**3-Hydroxyoctanoic acid**

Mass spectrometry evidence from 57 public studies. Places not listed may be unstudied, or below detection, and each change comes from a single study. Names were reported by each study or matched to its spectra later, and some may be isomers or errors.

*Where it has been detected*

blood plasma (Homo sapiens) [12 studies]
blood serum (Homo sapiens) [6 studies]
blood serum (Mus musculus) [6 studies]
feces (Homo sapiens) [5 studies]
cecal contents (Mus musculus) [4 studies]
blood plasma (Mus musculus) [4 studies]
skeletal muscle (Bos taurus) [2 studies]
right ventricle (Rattus norvegicus) [2 studies]
edible part (Allium cepa) [1 study]
edible part (Beta vulgaris) [1 study]
edible part (Capsicum annuum) [1 study]
edible part (Cicer arietinum) [1 study]
head (Drosophila melanogaster) [1 study]
cultured cells (Eggerthella lenta) [1 study]
edible part (Fragaria x ananassa) [1 study]
cultured cells (Fusobacterium nucleatum) [1 study]
edible part (Glycine max) [1 study]
blood serum (Homo sapiens with Plasmodium falciparum) [1 study]
liver (Homo sapiens) [1 study]
intestinal lumen (Homo sapiens) [1 study]
stool (Homo sapiens) [1 study]
thyroid (Homo sapiens) [1 study]
cerebrospinal fluid (Homo sapiens) [1 study]
urine (Homo sapiens) [1 study]
IMR-90 cells (Homo sapiens) [1 study]
edible part (Lactuca sativa) [1 study]
edible part (Malus domestica) [1 study]
cecal contents (Mus musculus with Clostridioides difficile) [1 study]
lung (Mus musculus) [1 study]
blood plasma (Mus musculus with Plasmodium chabaudi) [1 study]
cecum (Mus musculus) [1 study]
liver (Mus musculus) [1 study]
kidney (Mus musculus) [1 study]
heart (Mus musculus) [1 study]
colon mucosa (Mus musculus) [1 study]
proximal small intestine contents (Mus musculus) [1 study]
mid small intestine contents (Mus musculus) [1 study]
distal small intestine contents (Mus musculus) [1 study]
colon contents (Mus musculus) [1 study]
gastrocnemius muscle (Mus musculus) [1 study]
feces (Mus musculus) [1 study]
edible part (Musa acuminata) [1 study]
edible part (Ocimum basilicum) [1 study]
edible part (Olea europaea) [1 study]
fruit (Phoenix dactylifera) [1 study]
edible part (Prunus persica) [1 study]
edible part (Pyrus communis) [1 study]
urine (Rattus norvegicus) [1 study]
blood plasma (Rattus norvegicus) [1 study]
edible part (Solanum lycopersicum) [1 study]
edible part (Solanum tuberosum) [1 study]
edible part (Spinacia oleracea) [1 study]
edible part (Zea mays) [1 study]
feces (microbial community with Homo sapiens) [1 study]
stool culture (microbial community) [1 study]

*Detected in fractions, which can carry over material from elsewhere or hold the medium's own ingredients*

brain, tissue homogenate supernatant (Mus musculus with Staphylococcus aureus) [1 study]
galea, tissue homogenate supernatant (Mus musculus with Staphylococcus aureus) [1 study]
periprosthetic tissue, tissue homogenate supernatant (Mus musculus with Staphylococcus aureus) [1 study]

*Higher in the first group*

day 9 (after antibiotics and bowel purge) vs baseline, on omnivore diet, in blood plasma of healthy adult volunteers: 3.3× (n=10)
day 9 (after antibiotics and bowel purge) vs baseline, on enteral nutrition diet, in blood plasma of healthy adult volunteers: 2.1× (n=10)
ozone vs air exposure, both on normal drinking water, in serum of adult male C57BL/6J mice: 1.6× (n=8)
30 h after C. difficile challenge vs before challenge, in cecal content of cefoperazone-treated adult C57BL/6 mice: 1.6× (n=7)
Altered Schaedler Flora colonization vs germ-free, in feces of adult C57BL/6 mice: 1.6× (n=7)
specific-pathogen-free microbiota vs germ-free, in feces of adult C57BL/6 mice: 1.7× (n=6)
48 h of culture vs 0 h, untreated, in ex vivo cultures of healthy human stool microbiota in rich defined medium: 4.4× (n=4)
Hürthle cell tumor vs normal thyroid, in oncocytic (Hürthle cell) thyroid tumor tissue from people vs normal thyroid tissue from people: 2.6× (n=18)

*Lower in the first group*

high-dose glucagon infusion 4 h vs before infusion, in blood plasma of healthy adults with overweight or obesity: 1.6× (n=10)
129S1 vs C57BL/6J, in cecal contents of male 129S1 mice fed a high-fat diet vs cecal contents of male C57BL/6J mice fed a high-fat diet: 6.5× (n=6)
129S6 vs C57BL/6J, in cecal contents of male 129S6 mice fed a high-fat diet vs cecal contents of male C57BL/6J mice fed a high-fat diet: 3.3× (n=6)
exclusive enteral nutrition diet vs omnivore diet, in stool of healthy adult volunteers: 1.6× (n=10)
pasture-finished vs grain-finished, in cooked pectoralis profundus muscle of Black Angus cattle: 2.1× (n=18)